== CHLRE_09g410600v5, protein-serine/threonine phosphatase in Chlamydomonas reinhardtii ==

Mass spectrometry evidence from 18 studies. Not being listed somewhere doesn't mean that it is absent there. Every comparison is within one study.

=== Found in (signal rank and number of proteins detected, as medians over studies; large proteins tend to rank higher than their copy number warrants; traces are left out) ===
cultured cells	#820 of 2600 (18 studies, middle half 780 to 1000)

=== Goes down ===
isolated cilia of Chlamydomonas reinhardtii strain CC-124 (M32); fmg1a-fmg1b double mutant vs wild type: 3.3x (n=5)

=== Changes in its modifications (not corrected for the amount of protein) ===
S118 phosphorylation (CHLRE_09g410600v5): Chlamydomonas reinhardtii cells grown photoautotrophically in TP medium (strains CC-124, CC-125 and CC-4375 IFT46::YFP); high light for 24 h vs normal light: 2.3x lower (n=12)